Proteome of wild-type mouse CD8+ T cells (second experiment) (rows 1–404 of 7683)

CD8+ T cells were isolated from wild-type control mice in a study of the metadherin gene (Mtdh). The study's CD8+ T cells came either from tumors, purified by flow-cytometry sorting, or from spleen, purified by magnetic bead separation. Metadherin is proposed to regulate lipid metabolism and the function of CD8+ T cells during tumor growth.

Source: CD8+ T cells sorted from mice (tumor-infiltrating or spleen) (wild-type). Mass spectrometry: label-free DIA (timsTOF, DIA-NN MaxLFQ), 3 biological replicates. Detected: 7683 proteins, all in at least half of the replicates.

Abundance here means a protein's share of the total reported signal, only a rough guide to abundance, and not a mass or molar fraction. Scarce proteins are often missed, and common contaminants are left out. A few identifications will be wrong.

Rank	Symbol	Protein name	Share (%)
1	H2ac21	Histone H2A type 2-B	1.1
2	H4c1	Histone H4	0.97
3	Eef1a1	Elongation factor 1-alpha 1	0.72
4	Vim	Vimentin	0.65
5	Gapdh	Glyceraldehyde-3-phosphate dehydrogenase	0.48
6	H2bc14	Histone H2B type 1-M	0.47
7	Hspa5	Endoplasmic reticulum chaperone BiP	0.4
8	Prdx1	Peroxiredoxin-1	0.39
9	Actg1	Actin, cytoplasmic 2	0.39
10	Lgals1	Galectin-1	0.38
11	Pkm	Pyruvate kinase PKM	0.35
12	Hsp90ab1	Heat shock protein HSP 90-beta	0.35
13	Tuba1c	Tubulin alpha-1C chain	0.34
14	H1-4	Histone H1.4	0.34
15	Smc2	Structural maintenance of chromosomes protein 2	0.34
16	Hnrnpa2b1	Heterogeneous nuclear ribonucleoproteins A2/B1	0.34
17	Ppia	Peptidyl-prolyl cis-trans isomerase A	0.33
18	Anxa2	Annexin A2	0.31
19	Eno1	Alpha-enolase	0.31
20	Rps27a	Ubiquitin-ribosomal protein eS31 fusion protein	0.31
21	Pfn1	Profilin-1	0.31
22	Hspa8	Heat shock cognate 71 kDa protein	0.3
23	Lcp1	Plastin-2	0.29
24	Ywhaz	14-3-3 protein zeta/delta	0.29
25	Tubb5	Tubulin beta-5 chain	0.28
26	Msn	Moesin	0.27
27	Ldha	L-lactate dehydrogenase A chain	0.26
28	Myh9	Myosin-9	0.25
29	Rps3	Small ribosomal subunit protein uS3	0.25
30	H1-5	Histone H1.5	0.25
31	Anxa5	Annexin A5	0.24
32	Arhgdia	Rho GDP-dissociation inhibitor 1	0.24
33	Cfl1	Cofilin-1	0.24
34	Rps16	Small ribosomal subunit protein uS9	0.24
35	Lmna	Prelamin-A/C	0.24
36	P4hb	Protein disulfide-isomerase	0.24
37	Ppib	Peptidyl-prolyl cis-trans isomerase B	0.22
38	H1-1	Histone H1.1	0.22
39	Tpi1	Triosephosphate isomerase	0.22
40	Coro1a	Coronin-1A	0.21
41	H1-2	Histone H1.2	0.21
42	Pgk1	Phosphoglycerate kinase 1	0.2
43	H2az1/H2az2	Histone H2A.Z	0.2
44	H2ac20/Hist2h2aa1	Histone H2A type 2-C	0.2
45	Eif4a1	Eukaryotic initiation factor 4A-I	0.19
46	Mtco2	Cytochrome c oxidase subunit 2	0.19
47	Atp5f1b	ATP synthase F(1) complex catalytic subunit beta, mitochondrial	0.19
48	Slc25a3	Solute carrier family 25 member 3	0.19
49	Hnrnpu	Heterogeneous nuclear ribonucleoprotein U	0.18
50	Calr	Calreticulin	0.18
51	Myg1	MYG1 exonuclease	0.18
52	Eef2	Elongation factor 2	0.17
53	Hnrnpk	Heterogeneous nuclear ribonucleoprotein K	0.17
54	Hsp90b1	Endoplasmin	0.17
55	Tuba4a	Tubulin alpha-4A chain	0.17
56	Ahnak	AHNAK nucleoprotein	0.17
57	Rpl27a	Large ribosomal subunit protein uL15	0.17
58	Rab33b	Ras-related protein Rab-33B	0.16
59	Aldoa	Fructose-bisphosphate aldolase A	0.16
60	Rpl23	Large ribosomal subunit protein uL14	0.16
61	Myl12b	Myosin regulatory light chain 12B	0.16
62	Gdi2	Rab GDP dissociation inhibitor beta	0.16
63	Rplp0	Large ribosomal subunit protein uL10	0.15
64	Arf5	ADP-ribosylation factor 5	0.15
65	Pdia3	Protein disulfide-isomerase A3	0.15
66	Gsn	Gelsolin	0.15
67	Mdh1	Malate dehydrogenase, cytoplasmic	0.15
68	Tkt	Transketolase	0.15
69	Rps14	Small ribosomal subunit protein uS11	0.15
70	Rps8	Small ribosomal subunit protein eS8	0.15
71	Actn1	Alpha-actinin-1	0.15
72	Atp5f1a	ATP synthase F(1) complex subunit alpha, mitochondrial	0.15
73	F13a1	Coagulation factor XIII A chain	0.15
74	Hmgb1	High mobility group protein B1	0.15
75	Cap1	Adenylyl cyclase-associated protein 1	0.14
76	Hnrnpa1	Heterogeneous nuclear ribonucleoprotein A1	0.14
77	Pcbp1	Poly(rC)-binding protein 1	0.14
78	Cbr2	Carbonyl reductase [NADPH] 2	0.14
79	Rpsa	Small ribosomal subunit protein uS2	0.14
80	Npm1	Nucleophosmin	0.14
81	Rpl7a	Large ribosomal subunit protein eL8	0.14
82	Cltc	Clathrin heavy chain 1	0.14
83	Arg1	Arginase-1	0.14
84	Tpm3	Tropomyosin alpha-3 chain	0.14
85	Snrpb	Small nuclear ribonucleoprotein-associated protein B	0.14
86	Rpl32	Large ribosomal subunit protein eL32	0.14
87	Capzb	F-actin-capping protein subunit beta	0.14
88	Slc25a5	ADP/ATP translocase 2	0.13
89	Nme2	Nucleoside diphosphate kinase B	0.13
90	Rpl27	Large ribosomal subunit protein eL27	0.13
91	Actg2	Actin, gamma-enteric smooth muscle	0.13
92	Anxa6	Annexin A6	0.13
93	Rps27l	Small ribosomal subunit protein eS27-like	0.13
94	Rpl18a	Large ribosomal subunit protein eL20	0.13
95	H3c1/H3c2/H3-3a	Histone H3.1	0.13
96	Hnrnpd	Heterogeneous nuclear ribonucleoprotein D0	0.13
97	Rpl14	Large ribosomal subunit protein eL14	0.13
98	Rps10	Small ribosomal subunit protein eS10	0.12
99	Rpl11	Large ribosomal subunit protein uL5	0.12
100	Hnrnpa3	Heterogeneous nuclear ribonucleoprotein A3	0.12
101	Anp32a	Acidic leucine-rich nuclear phosphoprotein 32 family member A	0.12
102	Rps18	Small ribosomal subunit protein uS13	0.12
103	Nup85	Nuclear pore complex protein Nup85	0.12
104	Pgam1	Phosphoglycerate mutase 1	0.12
105	Canx	Calnexin	0.12
106	Clic1	Chloride intracellular channel protein 1	0.12
107	Flna	Filamin-A	0.12
108	Anxa1	Annexin A1	0.12
109	Vdac3	Non-selective voltage-gated ion channel VDAC3	0.12
110	Tpm3-rs7	Tropomyosin 3, related sequence 7	0.12
111	Rps4x	Small ribosomal subunit protein eS4	0.12
112	Atp6v0a1	V-type proton ATPase 116 kDa subunit a 1	0.12
113	Ran	GTP-binding nuclear protein Ran	0.12
114	Slc25a4	ADP/ATP translocase 1	0.12
115	Mdh2	Malate dehydrogenase, mitochondrial	0.12
116	Alb	Albumin	0.12
117	Arf2	ADP-ribosylation factor 2	0.11
118	Ywhag	14-3-3 protein gamma	0.11
119	S100a4	Protein S100-A4	0.11
120	Arpc1b	Actin-related protein 2/3 complex subunit 1B	0.11
121	Myh14	Myosin-14	0.11
122	Rtn4	Reticulon-4	0.11
123	Hspe1	10 kDa heat shock protein, mitochondrial	0.11
124	Syncrip	Heterogeneous nuclear ribonucleoprotein Q	0.11
125	Rps13	Small ribosomal subunit protein uS15	0.11
126	Rps15a	Small ribosomal subunit protein uS8	0.11
127	Ywhae	14-3-3 protein epsilon	0.11
128	Ctsb	Cathepsin B	0.11
129	Rps20	Small ribosomal subunit protein uS10	0.11
130	Dpysl2	Dihydropyrimidinase-related protein 2	0.11
131	Fau	Ubiquitin-like FUBI-ribosomal protein eS30 fusion protein	0.11
132	Rab5c	Ras-related protein Rab-5C	0.11
133	Hspd1	60 kDa heat shock protein, mitochondrial	0.11
134	Gnai2	Guanine nucleotide-binding protein G(i) subunit alpha-2	0.1
135	Rac1	Ras-related C3 botulinum toxin substrate 1	0.1
136	Arpc5	Actin-related protein 2/3 complex subunit 5	0.1
137	Prdx2	Peroxiredoxin-2	0.1
138	Macroh2a1	Core histone macro-H2A.1	0.1
139	Hba	Hemoglobin subunit alpha	0.1
140	Capg	Macrophage-capping protein	0.1
141	Rpl12	Large ribosomal subunit protein uL11	0.1
142	Trrap	Transformation/transcription domain-associated protein	0.1
143	Hnrnpm	Heterogeneous nuclear ribonucleoprotein M	0.1
144	Atp5po	ATP synthase peripheral stalk subunit OSCP, mitochondrial	0.1
145	Actr3	Actin-related protein 3	0.1
146	Rack1	Small ribosomal subunit protein RACK1	0.1
147	Ywhaq	14-3-3 protein theta	0.1
148	Snrpd3	Small nuclear ribonucleoprotein Sm D3	0.1
149	Trim47	E3 ubiquitin-protein ligase TRIM47	0.1
150	Rps9	Small ribosomal subunit protein uS4	0.1
151	Rpl30	Large ribosomal subunit protein eL30	0.099
152	Hmgb2	High mobility group protein B2	0.097
153	Tubb4a	Tubulin beta-4A chain	0.096
154	Plec	Plectin	0.096
155	Vcp	Transitional endoplasmic reticulum ATPase	0.095
156	Rpl13	Large ribosomal subunit protein eL13	0.095
157	Arpc4	Actin-related protein 2/3 complex subunit 4	0.094
158	Serbp1	SERPINE1 mRNA-binding protein 1	0.094
159	Rps7	Small ribosomal subunit protein eS7	0.094
160	Ftl1	Ferritin light chain 1	0.093
161	Tmpo	Lamina-associated polypeptide 2, isoforms alpha/zeta	0.093
162	Rpl23a	Large ribosomal subunit protein uL23	0.092
163	Acta1	Actin, alpha skeletal muscle	0.092
164	Pgd	6-phosphogluconate dehydrogenase, decarboxylating	0.092
165	Hnrnpab	Heterogeneous nuclear ribonucleoprotein A/B	0.091
166	Pcbp2	Poly(rC)-binding protein 2	0.091
167	Park7	Parkinson disease protein 7 homolog	0.091
168	Gsto1	Glutathione S-transferase omega-1	0.09
169	Ncl	Nucleolin	0.09
170	Rpl17	Large ribosomal subunit protein uL22	0.089
171	Rpl19	Large ribosomal subunit protein eL19	0.089
172	Actr2	Actin-related protein 2	0.089
173	Hnrnph1	Heterogeneous nuclear ribonucleoprotein H	0.089
174	Pebp1	Phosphatidylethanolamine-binding protein 1	0.089
175	Lmnb1	Lamin-B1	0.089
176	Ctsd	Cathepsin D	0.088
177	Hnrnpf	Heterogeneous nuclear ribonucleoprotein F	0.087
178	Gpi	Glucose-6-phosphate isomerase	0.087
179	Rab1a	Ras-related protein Rab-1A	0.087
180	Shmt2	Serine hydroxymethyltransferase, mitochondrial	0.087
181	Rpn1	Dolichyl-diphosphooligosaccharide--protein glycosyltransferase subunit 1	0.087
182	Sumo2	Small ubiquitin-related modifier 2	0.087
183	Sfpq	Splicing factor, proline- and glutamine-rich	0.086
184	Rps24	Small ribosomal subunit protein eS24	0.086
185	Hsp90aa1	Heat shock protein HSP 90-alpha	0.086
186	Aldh2	Aldehyde dehydrogenase, mitochondrial	0.086
187	Rps28	Small ribosomal subunit protein eS28	0.086
188	Ewsr1	RNA-binding protein EWS	0.085
189	Tln1	Talin-1	0.085
190	Aco2	Aconitate hydratase, mitochondrial	0.085
191	Vdac1	Non-selective voltage-gated ion channel VDAC1	0.085
192	Eef1b	Elongation factor 1-beta	0.084
193	Rpl7	Large ribosomal subunit protein uL30	0.084
194	Rpl3	Large ribosomal subunit protein uL3	0.084
195	Tubb6	Tubulin beta-6 chain	0.084
196	Rps17	Small ribosomal subunit protein eS17	0.083
197	Pdia6	Protein disulfide-isomerase A6	0.083
198	Eef1g	Elongation factor 1-gamma	0.083
199	Tagln2	Transgelin-2	0.082
200	Ap2m1	AP-2 complex subunit mu	0.082
201	Arpc2	Actin-related protein 2/3 complex subunit 2	0.082
202	Rac2	Ras-related C3 botulinum toxin substrate 2	0.082
203	Xdh	Xanthine dehydrogenase/oxidase	0.081
204	Wdr1	WD repeat-containing protein 1	0.081
205	Lamp2	Lysosome-associated membrane glycoprotein 2	0.08
206	Kpnb1	Importin subunit beta-1	0.08
207	Rpl35	Large ribosomal subunit protein uL29	0.08
208	Usp14	Ubiquitin carboxyl-terminal hydrolase 14	0.08
209	Rhoa	Transforming protein RhoA	0.08
210	Rps3a	Small ribosomal subunit protein eS1	0.08
211	Eef1d	Elongation factor 1-delta	0.079
212	Rps27	Small ribosomal subunit protein eS27	0.079
213	Krt8	Keratin, type II cytoskeletal 8	0.079
214	Glud1	Glutamate dehydrogenase 1, mitochondrial	0.079
215	Cs	Citrate synthase, mitochondrial	0.079
216	Anxa3	Annexin A3	0.079
217	Rpl6	Large ribosomal subunit protein eL6	0.079
218	Cyrib	CYFIP-related Rac1 interactor B	0.078
219	Rps2	Small ribosomal subunit protein uS5	0.077
220	Rps11	Small ribosomal subunit protein uS17	0.077
221	Set	Protein SET	0.077
222	Ahcy	Adenosylhomocysteinase	0.077
223	Hspa9	Stress-70 protein, mitochondrial	0.076
224	Rpl38	Large ribosomal subunit protein eL38	0.076
225	Ptma	Prothymosin alpha	0.076
226	Serpinb6	Serpin B6	0.076
227	Rps19	Small ribosomal subunit protein eS19	0.076
228	Rpl36	Large ribosomal subunit protein eL36	0.076
229	Rab7a	Ras-related protein Rab-7a	0.075
230	Tpm1	Tropomyosin alpha-1 chain	0.075
231	Rpl31	Large ribosomal subunit protein eL31	0.075
232	Ddx5	Probable ATP-dependent RNA helicase DDX5	0.075
233	Got2	Aspartate aminotransferase, mitochondrial	0.075
234	Txn	Thioredoxin	0.075
235	Taldo1	Transaldolase	0.075
236	Cotl1	Coactosin-like protein	0.074
237	Rpl8	Large ribosomal subunit protein uL2	0.074
238	Akr1b1	Aldo-keto reductase family 1 member B1	0.074
239	Mrc1	Macrophage mannose receptor 1	0.074
240	Uqcrc2	Cytochrome b-c1 complex subunit 2, mitochondrial	0.074
241	Tpt1	Translationally-controlled tumor protein	0.074
242	Rap1b	Ras-related protein Rap-1b	0.073
243	Fkbp1a	Peptidyl-prolyl cis-trans isomerase FKBP1A	0.073
244	Phb2	Prohibitin-2	0.073
245	Naca	Nascent polypeptide-associated complex subunit alpha, muscle-specific form	0.073
246	Sgpl1	Sphingosine-1-phosphate lyase 1	0.072
247	Hnrnpc	Heterogeneous nuclear ribonucleoproteins C1/C2	0.072
248	Vdac2	Non-selective voltage-gated ion channel VDAC2	0.072
249	Ywhah	14-3-3 protein eta	0.071
250	Slc35f6	Solute carrier family 35 member F6	0.071
251	Uba1	Ubiquitin-like modifier-activating enzyme 1	0.071
252	Rpl26	Large ribosomal subunit protein uL24	0.071
253	Ptbp1	Polypyrimidine tract-binding protein 1	0.071
254	Lamp1	Lysosome-associated membrane glycoprotein 1	0.071
255	Fus	RNA-binding protein FUS	0.07
256	Lsp1	Lymphocyte-specific protein 1	0.07
257	Phgdh	D-3-phosphoglycerate dehydrogenase	0.07
258	Ybx1	Y-box-binding protein 1	0.07
259	Eif5a	Eukaryotic translation initiation factor 5A-1	0.069
260	Cbx3	Chromobox protein homolog 3	0.069
261	Capza1	F-actin-capping protein subunit alpha-1	0.069
262	Rps29	Small ribosomal subunit protein uS14	0.069
263	Actn4	Alpha-actinin-4	0.069
264	Rab11b	Ras-related protein Rab-11B	0.069
265	Rps6	Small ribosomal subunit protein eS6	0.069
266	Kctd12	BTB/POZ domain-containing protein KCTD12	0.068
267	Rpl5	Large ribosomal subunit protein uL18	0.068
268	Dkc1	H/ACA ribonucleoprotein complex subunit DKC1	0.068
269	Cnn3	Calponin-3	0.068
270	Iqgap1	Ras GTPase-activating-like protein IQGAP1	0.067
271	Cndp2	Cytosolic non-specific dipeptidase	0.067
272	Stip1	Stress-induced-phosphoprotein 1	0.066
273	Rpl4	Large ribosomal subunit protein uL4	0.066
274	Mapk1	Mitogen-activated protein kinase 1	0.066
275	St13	Hsc70-interacting protein	0.066
276	Rbm28	RNA-binding protein 28	0.066
277	Prdx4	Peroxiredoxin-4	0.066
278	Rpl37a	Large ribosomal subunit protein eL43	0.066
279	Fabp5	Fatty acid-binding protein 5	0.066
280	Fbl	rRNA 2'-O-methyltransferase fibrillarin	0.066
281	Cct3	T-complex protein 1 subunit gamma	0.065
282	Vat1	Synaptic vesicle membrane protein VAT-1 homolog	0.065
283	Capza2	F-actin-capping protein subunit alpha-2	0.065
284	Anp32b	Acidic leucine-rich nuclear phosphoprotein 32 family member B	0.064
285	Rpl10a	Large ribosomal subunit protein uL1	0.064
286	Npc2	NPC intracellular cholesterol transporter 2	0.064
287	Srsf1	Serine/arginine-rich splicing factor 1	0.063
288	Snx2	Sorting nexin-2	0.063
289	Ddost	Dolichyl-diphosphooligosaccharide--protein glycosyltransferase 48 kDa subunit	0.063
290	Cdc42	Cell division control protein 42 homolog	0.063
291	Psma6	Proteasome subunit alpha type-6	0.063
292	Mybbp1a	Myb-binding protein 1A	0.063
293	Pabpc1	Polyadenylate-binding protein 1	0.062
294	Ift70a1	Intraflagellar transport protein 70A1	0.062
295	Ctss	Cathepsin S	0.062
296	Rpl15	Large ribosomal subunit protein eL15	0.062
297	Nono	Non-POU domain-containing octamer-binding protein	0.062
298	Tmed2	Transmembrane emp24 domain-containing protein 2	0.061
299	Rps25	Small ribosomal subunit protein eS25	0.061
300	Rbm3	RNA-binding protein 3	0.061
301	Ganab	Neutral alpha-glucosidase AB	0.061
302	Atic	Bifunctional purine biosynthesis protein ATIC	0.061
303	Rpl9	Large ribosomal subunit protein uL6	0.06
304	Hnrnpa0	Heterogeneous nuclear ribonucleoprotein A0	0.06
305	Hcls1	Hematopoietic lineage cell-specific protein	0.06
306	Pdcd6ip	Programmed cell death 6-interacting protein	0.06
307	Sod1	Superoxide dismutase [Cu-Zn]	0.06
308	Atp5f1c	ATP synthase F(1) complex subunit gamma, mitochondrial	0.059
309	Cmpk1	UMP-CMP kinase	0.059
310	Prdx6	Peroxiredoxin-6	0.059
311	Prdx5	Peroxiredoxin-5, mitochondrial	0.059
312	Idh1	Isocitrate dehydrogenase [NADP] cytoplasmic	0.058
313	Snrpd2	Small nuclear ribonucleoprotein Sm D2	0.058
314	Ralb	Ras-related protein Ral-B	0.058
315	Eif3e	Eukaryotic translation initiation factor 3 subunit E	0.058
316	Snrpe	Small nuclear ribonucleoprotein E	0.058
317	Psma1	Proteasome subunit alpha type-1	0.057
318	Grn	Progranulin	0.057
319	Fth1	Ferritin heavy chain	0.057
320	Golga3	Golgin subfamily A member 3	0.057
321	Idh2	Isocitrate dehydrogenase [NADP], mitochondrial	0.057
322	Cyb5r3	NADH-cytochrome b5 reductase 3	0.057
323	Pdia4	Protein disulfide-isomerase A4	0.057
324	Pnp	Purine nucleoside phosphorylase	0.057
325	Ptges3	Prostaglandin E synthase 3	0.057
326	Blvra	Biliverdin reductase A	0.057
327	Rtn3	Reticulon-3	0.056
328	Ptbp2	Polypyrimidine tract-binding protein 2	0.056
329	Get3	ATPase GET3	0.056
330	Rpl18	Large ribosomal subunit protein eL18	0.056
331	Pfkl	ATP-dependent 6-phosphofructokinase, liver type	0.056
332	Aldh18a1	Delta-1-pyrroline-5-carboxylate synthase	0.056
333	Hsd17b10	3-hydroxyacyl-CoA dehydrogenase type-2	0.056
334	H2-K1	H-2 class I histocompatibility antigen, K-B alpha chain	0.056
335	Cnbp	CCHC-type zinc finger nucleic acid binding protein	0.056
336	Etfa	Electron transfer flavoprotein subunit alpha, mitochondrial	0.056
337	Ctsz	Cathepsin Z	0.056
338	Cct2	T-complex protein 1 subunit beta	0.055
339	Psip1	PC4 and SFRS1-interacting protein	0.055
340	Rps12	Small ribosomal subunit protein eS12	0.055
341	Psmc3	26S proteasome regulatory subunit 6A	0.054
342	Rpl24	Large ribosomal subunit protein eL24	0.054
343	Cpne3	Copine-3	0.054
344	Magoh/Magohb	Protein mago nashi homolog	0.054
345	Tmem109	Voltage-gated monoatomic cation channel TMEM109	0.054
346	Flnb	Filamin-B	0.054
347	Rpl36a	Large ribosomal subunit protein eL42	0.054
348	Tardbp	TAR DNA-binding protein 43	0.054
349	Skic8	Superkiller complex protein 8	0.054
350	Ahnak2	AHNAK nucleoprotein 2	0.054
351	Rbmx	RNA-binding motif protein, X chromosome	0.054
352	Tmed9	Transmembrane emp24 domain-containing protein 9	0.054
353	Ywhab	14-3-3 protein beta/alpha	0.054
354	Atp6v1a	V-type proton ATPase catalytic subunit A	0.054
355	Trap1	Heat shock protein 75 kDa, mitochondrial	0.054
356	Atp1a1	Sodium/potassium-transporting ATPase subunit alpha-1	0.053
357	Calu	Calumenin	0.053
358	Cct5	T-complex protein 1 subunit epsilon	0.053
359	Tpm4	Tropomyosin alpha-4 chain	0.053
360	Cpq	Carboxypeptidase Q	0.053
361	Rpl28	Large ribosomal subunit protein eL28	0.053
362	Lrrc59	Leucine-rich repeat-containing protein 59	0.052
363	Trim28	Transcription intermediary factor 1-beta	0.052
364	Arhgdib	Rho GDP-dissociation inhibitor 2	0.052
365	Cox6b1	Cytochrome c oxidase subunit 6B1	0.052
366	Cct4	T-complex protein 1 subunit delta	0.052
367	Gstp1	Glutathione S-transferase P 1	0.051
368	Sfxn3	Sideroflexin-3	0.051
369	Eif3c	Eukaryotic translation initiation factor 3 subunit C	0.051
370	Hnrnpl	Heterogeneous nuclear ribonucleoprotein L	0.051
371	Fscn1	Fascin	0.051
372	Esd	S-formylglutathione hydrolase	0.051
373	Lgals3	Galectin-3	0.051
374	Cr1l	Complement component receptor 1-like protein	0.05
375	Rpl13a	Large ribosomal subunit protein uL13	0.05
376	Pa2g4	Proliferation-associated protein 2G4	0.05
377	Xpo1	Exportin-1	0.05
378	Eif4e	Eukaryotic translation initiation factor 4E	0.05
379	Gnb2	Guanine nucleotide-binding protein G(I)/G(S)/G(T) subunit beta-2	0.05
380	Rpn2	Dolichyl-diphosphooligosaccharide--protein glycosyltransferase subunit 2	0.05
381	Eif2s1	Eukaryotic translation initiation factor 2 subunit 1	0.05
382	Hspa4	Heat shock 70 kDa protein 4	0.05
383	Rbbp7	Histone-binding protein RBBP7	0.049
384	Cct8	T-complex protein 1 subunit theta	0.049
385	Zyx	Zyxin	0.049
386	Tcp1	T-complex protein 1 subunit alpha	0.049
387	Fermt3	Fermitin family homolog 3	0.049
388	Atp5mf	ATP synthase F(0) complex subunit f, mitochondrial	0.049
389	Rpl10	Large ribosomal subunit protein uL16	0.049
390	Phb1	Prohibitin 1	0.049
391	Etfb	Electron transfer flavoprotein subunit beta	0.049
392	Rpl21	Large ribosomal subunit protein eL21	0.048
393	Erp29	Endoplasmic reticulum resident protein 29	0.048
394	Atp6v1e1	V-type proton ATPase subunit E 1	0.048
395	Rps21	Small ribosomal subunit protein eS21	0.048
396	Dab2	Disabled homolog 2	0.048
397	Cct7	T-complex protein 1 subunit eta	0.048
398	Snx5	Sorting nexin-5	0.048
399	Akr1a1	Aldo-keto reductase family 1 member A1	0.048
400	H1-0	Histone H1.0	0.047
401	Efhd2	EF-hand domain-containing protein D2	0.047
402	Atf7	Cyclic AMP-dependent transcription factor ATF-7	0.047
403	Myl6	Myosin light polypeptide 6	0.047
404	Sdha	Succinate dehydrogenase [ubiquinone] flavoprotein subunit, mitochondrial	0.047

Besides histones and glycolytic enzymes, the most abundant proteins include galectin-1, vimentin, annexins A2 and A5, and ER chaperones such as BiP, protein disulfide-isomerase and calreticulin. These far outrank the leukocyte marker CD45 (Ptprc), suggesting that the material contains substantial contributions from other cells of the source tissue, such as tumor or stromal cells, besides CD8+ T cells.